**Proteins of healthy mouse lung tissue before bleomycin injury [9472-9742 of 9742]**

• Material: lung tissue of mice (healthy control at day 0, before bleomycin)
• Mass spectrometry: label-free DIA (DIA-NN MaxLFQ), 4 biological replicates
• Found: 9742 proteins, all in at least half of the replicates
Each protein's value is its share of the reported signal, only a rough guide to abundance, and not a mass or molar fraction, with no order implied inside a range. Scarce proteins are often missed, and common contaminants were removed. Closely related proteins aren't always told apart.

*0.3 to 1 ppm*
• 1500009L16Rik RIKEN cDNA 1500009L16 gene
• 1700025G04Rik Proliferation-inducing protein 13
• A2m Alpha-2-macroglobulin-P
• Acaa1b 3-ketoacyl-CoA thiolase B, peroxisomal
• Acsm5 Acyl-coenzyme A synthetase ACSM5, mitochondrial
• Adam28 Disintegrin and metalloproteinase domain-containing protein 28
• Adam8 Disintegrin and metalloproteinase domain-containing protein 8
• Adamtsl1 ADAMTS-like protein 1
• Agtr1a Type-1 angiotensin II receptor A
• Akap14 A kinase (PRKA) anchor protein 14
• Alpk3 Alpha-protein kinase 3
• Ankrd12 Ankyrin repeat domain 12
• Ankrd13d Ankyrin repeat domain-containing protein 13D
• Aopep Aminopeptidase O
• Ap5m1 AP-5 complex subunit mu-1
• Armc5 Armadillo repeat-containing protein 5
• Asap3 Arf-GAP with SH3 domain, ANK repeat and PH domain-containing protein 3
• Asb2 Ankyrin repeat and SOCS box protein 2
• Ash1l Histone-lysine N-methyltransferase ASH1L
• Atp2c2 Calcium-transporting ATPase type 2C member 2
• Atp6v0a4 V-type proton ATPase 116 kDa subunit a 4
• Axin1 Axin-1
• B3galt4 Beta-1,3-galactosyltransferase 4
• Bahd1 Bromo adjacent homology domain-containing 1 protein
• Bank1 B-cell scaffold protein with ankyrin repeats
• Bicdl2 BICD family-like cargo adapter 2
• C9orf72 Guanine nucleotide exchange factor C9orf72 homolog
• Cacna1s Voltage-dependent L-type calcium channel subunit alpha-1S
• Casp2 Caspase-2
• Casp4 Caspase-4
• Cbx2 Chromobox protein homolog 2
• Ccdc171 Coiled-coil domain-containing protein 171
• Ccdc191 Coiled-coil domain containing 191
• Ccdc27 Coiled-coil domain-containing protein 27
• Ccdc69 Coiled-coil domain-containing protein 69
• Cd2 T-cell surface antigen CD2
• Cdca7l Cell division cycle-associated 7-like protein
• Cenpq Centromere protein Q
• Cep85 Centrosomal protein of 85 kDa
• Cfap95 Cilia- and flagella-associated protein 95
• Cfap96 Cilia-and flagella-associated protein 96
• Cgas Cyclic GMP-AMP synthase
• Chaf1b Chromatin assembly factor 1 subunit B
• Chn1 N-chimaerin
• Chst7 Carbohydrate sulfotransferase 7
• Cip2a Protein CIP2A
• Clec4a C-type lectin domain family 4 member A
• Clip4 CAP-Gly domain-containing linker protein 4
• Coa6 Cytochrome c oxidase assembly factor 6 homolog
• Coprs Coordinator of PRMT5 and differentiation stimulator
• Cox6a2 Cytochrome c oxidase subunit 6A2, mitochondrial
• Csf2rb Cytokine receptor common subunit beta
• D2hgdh D-2-hydroxyglutarate dehydrogenase, mitochondrial
• Dcaf17 DDB1- and CUL4-associated factor 17
• Ddx19b RNA helicase
• Disp1 Protein dispatched homolog 1
• Dlg2 Disks large homolog 2
• Dnajc19 Mitochondrial import inner membrane translocase subunit TIM14
• DSCC1 Sister chromatid cohesion protein DCC1
• Dus1l tRNA-dihydrouridine(16/17) synthase [NAD(P)(+)]-like
• Dzip3 E3 ubiquitin-protein ligase DZIP3
• Eno4 Enolase 4
• F2rl1 Proteinase-activated receptor 2
• Fam161b Protein FAM161B
• Fam47e Family with sequence similarity 47, member E
• Fcho1 F-BAR domain only protein 1
• Fcrl2 Fc receptor-like S, scavenger receptor
• Fer1l6 Fer-1-like 6 (C. elegans)
• Fgd1 FYVE, RhoGEF and PH domain-containing protein 1
• Fhod3 FH1/FH2 domain-containing protein 3
• Fibin Fin bud initiation factor homolog
• Folh1 Glutamate carboxypeptidase 2
• Foxa1 Hepatocyte nuclear factor 3-alpha
• Foxo1 Forkhead box protein O1
• Fzd5 Frizzled-5
• Gab3 GRB2-associated-binding protein 3
• Galnt6 Polypeptide N-acetylgalactosaminyltransferase 6
• Gatc Glutamyl-tRNA(Gln) amidotransferase subunit C, mitochondrial
• Gch1 GTP cyclohydrolase 1
• Gmcl1 Germ cell-less protein-like 1
• Gorab RAB6-interacting golgin
• Gpatch2l G patch domain-containing protein 2-like
• Gpatch4 G patch domain-containing protein 4
• Grem2 Gremlin-2
• Grhl1 Grainyhead-like protein 1 homolog
• Gtf2ird1 General transcription factor II-I repeat domain-containing protein 1
• Gtpbp10 GTP-binding protein 10
• Heyl Hairy/enhancer-of-split related with YRPW motif-like protein
• Hipk3 Homeodomain-interacting protein kinase 3
• Hivep1 Zinc finger protein 40
• Hmces Abasic site processing protein HMCES
• Hoxb4 Homeobox protein Hox-B4
• Hpd 4-hydroxyphenylpyruvate dioxygenase
• Hpgds Hematopoietic prostaglandin D synthase
• Hps4 BLOC-3 complex member HPS4
• Ighv13-2 Immunoglobulin heavy variable 13-2
• Ighv14-2 Immunoglobulin heavy variable 14-2
• Il1r2 Interleukin-1 receptor type 2
• Il3ra Interleukin-3 receptor subunit alpha
• Il6ra Interleukin-6 receptor subunit alpha
• Incenp Inner centromere protein
• Isoc2b Isochorismatase domain-containing protein 2B
• Itgb1bp1 Integrin beta-1-binding protein 1
• Ivl Involucrin
• Kcna3 Potassium voltage-gated channel subfamily A member 3
• Kdm4c Lysine-specific demethylase 4C
• Kif19 Kinesin-like protein KIF19
• Klf10 Krueppel-like factor 10
• Klf7 Krueppel-like factor 7
• Klhl21 Kelch-like protein 21
• Klhl40 Kelch-like protein 40
• Klk1b16 Kallikrein 1-related peptidase b16
• Knop1 Lysine-rich nucleolar protein 1
• Lad1 Ladinin-1
• Larp6 La-related protein 6
• Lcn11 Lipocalin 11
• LOC72520 LOC72520 protein
• Lrp12 Low-density lipoprotein receptor-related protein 12
• Lrrc25 Leucine-rich repeat-containing protein 25
• Lrrc36 Leucine-rich repeat-containing protein 36
• Lrrc74b Leucine-rich repeat-containing protein 74B
• Lrrcc1 Leucine-rich repeat and coiled-coil domain-containing protein 1
• Maml1 Mastermind-like protein 1
• Map3k15 Mitogen-activated protein kinase kinase kinase 15
• Mboat1 Membrane-bound glycerophospholipid O-acyltransferase 1
• Mettl4 N(6)-adenine-specific methyltransferase METTL4
• Midn Midnolin
• Morn3 MORN repeat-containing protein 3
• Mpg DNA-3-methyladenine glycosylase
• Mrpl30 Large ribosomal subunit protein uL30m
• Mrpl34 Large ribosomal subunit protein bL34m
• Mrps24 Small ribosomal subunit protein uS3m
• Mterf3 Transcription termination factor 3, mitochondrial
• Mtg2 Mitochondrial ribosome associated GTPase 2
• Mtnap1 Mitochondrial nucleoid-associated protein 1
• Mylk2 Myosin light chain kinase 2, skeletal/cardiac muscle
• Mynn Myoneurin
• Ncapg2 Condensin-2 complex subunit G2
• Nlgn2 Neuroligin-2
• Nlgn4l Neuroligin 4-like
• Nlrc5 Protein NLRC5
• Nme4 Nucleoside diphosphate kinase, mitochondrial
• Nnt NAD(P) transhydrogenase, mitochondrial
• Nos2 Nitric oxide synthase, inducible
• Nr1d1 Nuclear receptor subfamily 1 group D member 1
• Nt5c1a Cytosolic 5'-nucleotidase 1A
• Ostm1 Osteopetrosis-associated transmembrane protein 1
• P4htm Transmembrane prolyl 4-hydroxylase
• Pcdhb11 Cadherin domain-containing protein
• Pcdhgb4 Cadherin domain-containing protein
• Pcnx1 Pecanex-like protein 1
• Peg3 Paternally-expressed gene 3 protein
• Plekhm3 Pleckstrin homology domain-containing family M member 3
• Plk1 Serine/threonine-protein kinase PLK1
• Polr1h DNA-directed RNA polymerase I subunit RPA12
• Pomt1 Protein O-mannosyl-transferase 1
• Ppp3cc Serine/threonine-protein phosphatase 2B catalytic subunit gamma isoform
• Prr14l Proline rich 14-like
• Ptch1 Protein patched homolog 1
• Rad9a Cell cycle checkpoint control protein RAD9A
• Rassf4 Ras association domain-containing protein 4
• Rbm12b2 RNA-binding protein 12B-B
• Rfx7 DNA-binding protein RFX7
• Rnf10 E3 ubiquitin-protein ligase RNF10
• Rnf111 E3 ubiquitin-protein ligase Arkadia
• Rnf187 E3 ubiquitin-protein ligase RNF187
• Rnf41 E3 ubiquitin-protein ligase NRDP1
• Rnft1 E3 ubiquitin-protein ligase RNFT1
• Rpp40 Ribonuclease P protein subunit p40
• Rspry1 RING finger and SPRY domain-containing protein 1
• Rsrp1 Arginine/serine-rich protein 1
• Saa3 Serum amyloid A-3 protein
• Samsn1 SAM domain-containing protein SAMSN-1
• Samtor S-adenosylmethionine sensor upstream of mTORC1
• Scnn1b Epithelial sodium channel subunit beta
• Selenop Selenoprotein P
• Sema6b Semaphorin-6B
• Setd5 Histone-lysine N-methyltransferase SETD5
• Slamf7 SLAM family member 7
• Slc37a2 Glucose-6-phosphate exchanger SLC37A2
• Slx4ip Protein SLX4IP
• Smyd4 Protein-lysine N-methyltransferase SMYD4
• Snap25 Synaptosomal-associated protein 25
• Snx10 Sorting nexin-10
• Sox17 Transcription factor SOX-17
• Sp4 Transcription factor Sp4
• Spata2 Spermatogenesis-associated protein 2
• Spred2 Sprouty-related, EVH1 domain-containing protein 2
• Srfbp1 Serum response factor-binding protein 1
• Ssbp2 Single-stranded DNA-binding protein 2
• St3gal2 CMP-N-acetylneuraminate-beta-galactosamide-alpha-2,3-sialyltransferase 2
• St6galnac4 Alpha-N-acetyl-neuraminyl-2,3-beta-galactosyl-1,3-N-acetyl-galactosaminide alpha-2,6-sialyltransferase
• Styx Serine/threonine/tyrosine-interacting protein
• Syt15 Synaptotagmin-15
• Tal1 T-cell acute lymphocytic leukemia protein 1 homolog
• Tcf7 Transcription factor 7
• Tcf7l1 Transcription factor 7-like 1
• Tlr6 Toll-like receptor 6
• Tm6sf2 Transmembrane 6 superfamily member 2
• Tmco4 Transmembrane and coiled-coil domain-containing protein 4
• Tmem30b Cell cycle control protein 50B
• Tmem40 Transmembrane protein 40
• Tmem51 Transmembrane protein 51
• Tmod4 Tropomodulin-4
• Tnfrsf10b Tumor necrosis factor receptor superfamily member 10B
• Tnfrsf21 Tumor necrosis factor receptor superfamily member 21
• Topbp1 DNA topoisomerase 2-binding protein 1
• Tpgs1 Tubulin polyglutamylase complex subunit 1
• Tpk1 Thiamine pyrophosphokinase 1
• Traf3ip3 TRAF3-interacting JNK-activating modulator
• Trim62 E3 ubiquitin-protein ligase TRIM62
• Trub2 Pseudouridylate synthase TRUB2, mitochondrial
• Tsen34 tRNA-splicing endonuclease subunit Sen34
• Tshz3 Teashirt homolog 3
• Ttc16 Tetratricopeptide repeat protein 16
• Ttc29 Tetratricopeptide repeat protein 29
• Ttc32 Tetratricopeptide repeat protein 32
• Ttc39c Tetratricopeptide repeat protein 39C
• Ttll1 Polyglutamylase complex subunit TTLL1
• Twnk Twinkle mtDNA helicase
• Tyms Thymidylate synthase
• Ube2c Ubiquitin-conjugating enzyme E2 C
• Ube2e2 Ubiquitin-conjugating enzyme E2 E2
• Ubxn2a UBX domain-containing protein 2A
• Usp1 Ubiquitin carboxyl-terminal hydrolase 1
• Usp2 Ubiquitin carboxyl-terminal hydrolase 2
• Vezf1 Vascular endothelial zinc finger 1
• Vnn3 Vascular non-inflammatory molecule 3
• Wdr41 WD repeat-containing protein 41
• Wrn Bifunctional 3'-5' exonuclease/ATP-dependent helicase WRN
• Zbtb40 MKIAA0478 protein
• Zbtb5 Zinc finger and BTB domain-containing protein 5
• Zcchc2 Zinc finger CCHC domain-containing protein 2
• Zfp212 Zinc finger protein 212
• Zfp36l2 mRNA decay activator protein ZFP36L2
• Zfp597 Zinc finger protein 597
• Zfp646 Zinc finger protein 646
• Znf277 Zinc finger protein 277
• Znf655 Zinc finger protein 655
• Zscan20 Zinc finger and SCAN domains 20

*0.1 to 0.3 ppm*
• BC034090 cDNA sequence BC034090
• Cacna2d2 Voltage-dependent calcium channel subunit alpha-2/delta-2
• Chd7 Chromodomain-helicase-DNA-binding protein 7
• Col11a2 Collagen alpha-2(XI) chain
• Egr1 Early growth response protein 1
• Foxn3 Forkhead box protein N3
• Inip SOSS complex subunit C
• Kctd1 BTB/POZ domain-containing protein KCTD1
• Kif23 Kinesin-like protein KIF23
• Kif26b Kinesin-like protein KIF26B
• Med8 Mediator of RNA polymerase II transcription subunit 8
• Milr1 Allergin-1
• Morn5 MORN repeat-containing protein 5
• Neu2 Sialidase-2
• Nprl3 GATOR1 complex protein NPRL3
• Rnf8 E3 ubiquitin-protein ligase RNF8
• Rpain RPA-interacting protein
• Srpk3 SRSF protein kinase 3
• Stox2 Storkhead-box protein 2
• Swsap1 ATPase SWSAP1
• Sypl2 Synaptophysin-like protein 2
• Tmprss2 Transmembrane protease serine 2
• Trim26 Tripartite motif-containing protein 26
• Trim9 E3 ubiquitin-protein ligase TRIM9
• Tysnd1 Peroxisomal leader peptide-processing protease
• Usp31 ubiquitinyl hydrolase 1
• Xrra1 X-ray radiation resistance-associated protein 1
• Xylt1 Xylosyltransferase 1
• Zdhhc1 Palmitoyltransferase ZDHHC1

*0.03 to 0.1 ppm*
• Ccdc125 Coiled-coil domain-containing protein 125
• Zscan2 Zinc finger and SCAN domain-containing protein 2